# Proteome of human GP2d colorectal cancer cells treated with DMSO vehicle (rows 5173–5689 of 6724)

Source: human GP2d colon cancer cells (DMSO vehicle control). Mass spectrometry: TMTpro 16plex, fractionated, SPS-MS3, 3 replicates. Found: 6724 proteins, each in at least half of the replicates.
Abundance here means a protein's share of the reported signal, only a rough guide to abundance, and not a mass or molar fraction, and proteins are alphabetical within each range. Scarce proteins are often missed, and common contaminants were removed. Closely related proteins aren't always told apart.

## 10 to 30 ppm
• A1CF
• ABCA2
• ABHD17B
• AIG1
• ANKRD52
• AP3M2
• AP4B1
• AP5Z1
• ASB6
• ATP2B4
• BCKDK
• BLTP3B
• BOD1
• BST1
• CALCOCO1
• CCDC91
• CCNY
• CDAN1
• CDKN1A
• CENPU
• CEP192
• CGGBP1
• CHMP2B
• CHMP4A
• CIAO2A
• CLMN
• COX11
• CSNK1G1
• CTU2
• CWC15
• DGCR8
• DIP2C
• DNAJB14
• DOP1B
• EFL1
• EFR3A
• ELF3
• ERICH1
• FOXK2
• FPGS
• FUT8
• GMIP
• GPAT3
• HAUS4
• IAH1
• IGF2
• ING4
• INPP5B
• IQCB1
• ITM2C
• KLF13
• LCLAT1
• LDLRAP1
• LSM14B
• MAGI3
• MCF2L
• MCRS1
• MICAL3
• MKKS
• MMS22L
• MRPL14
• MTF2
• MTM1
• NANP
• NAT14
• NDUFB11
• NDUFB8
• NOSTRIN
• NPTX2
• NUDT4
• ORC6
• P2RX4
• PAG1
• PARP10
• PDF
• PDSS1
• PHLDA3
• PKMYT1
• POLE2
• PRCP
• PRR15L
• PTBP2
• PYROXD1
• RAB11FIP4
• RALBP1
• RASA2
• REL
• RGS3
• RIPOR1
• RNASET2
• RPP25
• RPS6KB2
• SDC3
• SENP6
• SLC1A1
• SLC5A3
• SMARCAL1
• STAT5B
• STX6
• STXBP6
• SYNJ2BP-COX16
• TAF1C
• TAF8
• TASOR2
• TCP11L1
• TGIF1/TGIF2
• THAP12
• TMEM161B
• TMEM237
• TSC2
• TSKU
• UBAC1
• UBE2E3/UBE2E2
• UCKL1
• UNC13B
• UQCRQ
• VDR
• VHL
• VIPAS39
• VPS8
• VWA5A
• ZFYVE1
• ZIC2/ZIC5/ZIC1/…
• ZMAT2
• ZMYM1
• ZNF639
• ZNF703
• ZYG11B

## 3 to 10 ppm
• AAMDC
• ABCB8
• ABL1
• ABT1
• ACTL8
• ACVR1
• ADAM17
• ADCY9
• AGA
• AGAP1
• AGMAT
• AGR3
• AGRN
• AHR
• ALAS1
• ANKRD10
• ANKRD13A
• AP1S3
• AP5B1
• ARB2A
• ARL15
• ARL5B
• ARL8B
• ARNT
• ARV1
• ASB9
• ATAD2B
• ATF7IP
• ATG101
• ATP5ME
• ATP7A
• ATP8A1
• ATPAF2
• ATR
• B3GALT6
• BAP1
• BAZ2B
• BDH2
• BMP7
• BPNT2
• BRD1
• BRD9
• BRIP1
• BRPF1
• BTN2A1/BTN2A2
• BUD13
• C19orf47
• C1orf50
• C2orf76
• C3orf33
• C6orf132
• C6orf47
• C6orf89
• CA8
• CADM4
• CAMKK2
• CAPS
• CARHSP1
• CCNC
• CDC25C
• CDC42BPG
• CDK11A
• CDK13
• CDK19
• CDK5RAP2
• CENPV
• CEP170
• CEP350
• CEP44
• CFAP410
• CGREF1
• CHD1L
• CHM
• CHPF
• CIR1
• CLCN2
• CLK2
• CLSPN
• CLU
• CLUH
• CMTR2
• CNOT7
• COA1
• COMMD1
• COMMD8
• COMP
• COQ6
• COX20
• CPTP
• CRELD2
• CRIPT
• CTSZ
• CUTC
• CYB5R4
• CYBC1
• CYP2J2
• DBNL
• DCAF8
• DEGS1
• DGCR2
• DHRS1
• DHX40
• DIS3L
• DNA2
• DNAJB2
• DNAJC25
• DNLZ
• DPP8
• DYM
• E2F4
• ELAC1
• ENY2
• EOGT
• EPC1
• F8A1
• FADS3
• FAM118A
• FAM20B
• FAM76A
• FBXO11
• FBXO21
• FBXO28
• FBXO3
• FGFBP1
• FOSL1
• GALNT10
• GALNT4
• GATD1
• GGA2
• GGPS1
• GGT6
• GINM1
• GIT2
• GJB3
• GLCCI1
• GPAT4
• GPR39
• GPRIN1
• GSE1
• GTPBP8
• GZF1
• HABP4
• HAUS7
• HDAC6
• HECTD4
• HELZ2
• HINT3
• HMG20A
• HMGN3
• HMGXB4
• HNRNPC
• HOMER3
• ICAM1
• IFI30
• IFT122
• IFT88
• IGFBP2
• IL1R2
• INPP5F
• INTS15
• ITFG1
• ITM2A
• JAG1
• JMJD1C
• KCTD14
• KDM4B
• KDM6A
• KHDC4
• KIDINS220
• KIF13A
• KIF14
• KLC3
• KLF5
• LARP1B
• LIMK2
• LIN54
• LRRC8B
• MAP2K5
• MAP3K6
• MARVELD2
• MBLAC2
• MCRIP1
• MED18
• MERTK
• MGLL
• MIDEAS
• MINK1
• MNAT1
• MOCS3
• MON1B
• MRI1
• MRPL18
• MSRA
• MSRB2
• MTCH1
• MTFMT
• NAALADL2
• NAGPA
• NAPB
• NARF
• NDUFAB1
• NEDD1
• NEIL2
• NEK3
• NEK4
• NFIA
• NGLY1
• NIPAL1
• NKTR
• NME6
• NMRAL1
• NOS1AP
• NOTCH1
• NR2C2AP
• NSD1
• NUBPL
• NUFIP1
• ODC1
• P3H4
• PANK2
• PAPOLG
• PBX2/PBX1/PBX3
• PCIF1
• PDP2
• PEAK1
• PEF1
• PFKFB3
• PHF2
• PHF20L1
• PHRF1
• PICK1
• PIEZO1
• PIK3CA
• PIKFYVE
• PJA2
• PLA2G12A
• PLD1
• PLD3
• PLEKHA7
• PLPP2
• PMF1
• PMM1
• POLG2
• POMGNT2
• POMK
• PPM1H
• PRMT7
• PRR14L
• PSMD4
• PTAR1
• PTPRK
• PUS3
• R3HDM1
• RAB27A
• RAB3IP
• RABGAP1L
• RAD1
• RAP2C
• RAVER2
• RBFOX2
• RBL1
• RBM15B
• RBM18
• RBMX2
• REEP1
• RELCH
• RERE
• RFT1
• RFX1
• RFX3/RFX2
• RFX5
• RING1
• RLF
• RMI1
• RMND5A
• RNASEH2B
• RNASEH2C
• RNASEL
• RNF220
• RNLS
• RNPC3
• RPL22L1
• RPS6KA5
• RPUSD1
• RUNDC1
• SAC3D1
• SAMD1
• SAMD4B
• SCAF1
• SCAP
• SCML2
• SCRN3
• SDHAF3
• SENP3
• SERINC3
• SETMAR
• SGTB
• SH3BP1
• SIGIRR
• SIK3
• SIPA1L3
• SLC12A9
• SLC20A2
• SLC25A29
• SLC25A33
• SLC30A6
• SLC35E1
• SLC35F2
• SLC44A4
• SLC67A1
• SLC6A19
• SLC6A6
• SMG6
• SMG7
• SMYD2
• SNAPC2
• SNX15
• SORBS3
• SP3
• SPPL2B
• SRSF10/SRSF12
• STK11IP
• STX8
• SULF2
• SURF2
• SYCP2L
• TANC1
• TANK
• TASP1
• TBC1D23
• TBPL1
• TBX3
• TDP1
• TDRKH
• TGFBI
• TICAM1
• TIMM17A
• TIMM17B
• TMEM131L
• TMEM161A
• TMEM223
• TMEM59
• TMX4
• TNFSF9
• TNRC18
• TOMM40L
• TOP3A
• TP53BP2
• TRAF6
• TRAPPC1
• TRIM4
• TRIM59
• TSC22D1
• TSR3
• TSSC4
• TTC12
• TTI2
• TTL
• TUBGCP5
• TXNDC15
• UBE2E1
• UNC93B1
• USP12
• USP25
• USP6NL
• VEZF1
• VEZT
• VMA12
• VPS11
• VPS37A
• VRK3
• WDR59
• WDR81
• WWC1
• WWP1
• YPEL5
• ZBTB1
• ZC3H10
• ZDHHC20
• ZKSCAN1
• ZNF428
• ZNF462
• ZNF511
• ZNF609
• ZNF668
• ZNF706
• ZNHIT2
• ZNRF2
• ZSWIM8